## Platelet-activating factor acetylhydrolase (PLA2G7) in Bos taurus

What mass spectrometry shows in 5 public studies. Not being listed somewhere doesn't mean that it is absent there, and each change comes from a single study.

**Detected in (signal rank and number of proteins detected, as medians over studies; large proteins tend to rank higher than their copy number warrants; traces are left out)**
blood serum	rank 160 of 400 (1 study)
sperm	rank 550 of 1600 (2 studies, 160 to 930)

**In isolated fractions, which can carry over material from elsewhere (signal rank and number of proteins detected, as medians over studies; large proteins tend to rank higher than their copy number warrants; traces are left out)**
vitreous humor, extracellular vesicles	rank 160 of 970 (1 study)

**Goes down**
small extracellular vesicles isolated by ultracentrifugation from foetal bovine serum | heat inactivation after EV depletion vs no heat inactivation | 3.8x (n=3)
small extracellular vesicles isolated by ultracentrifugation from foetal bovine serum | heat inactivation after EV depletion vs heat inactivation before EV depletion | 4.2x (n=3)